== DENN domain containing 4C (DENND4C), Bos taurus [ENSBTAP00000004032] ==

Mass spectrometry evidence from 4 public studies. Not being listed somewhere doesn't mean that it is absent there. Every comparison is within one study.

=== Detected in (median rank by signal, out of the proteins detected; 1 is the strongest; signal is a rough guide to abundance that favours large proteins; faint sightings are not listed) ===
- peripheral blood lymphocytes  no. 760 of 1900 (1 study)
- granulosa cells  no. 1500 of 4100 (1 study)
- testis  no. 1800 of 4400 (1 study)
- kidney  no. 3200 of 5200 (1 study)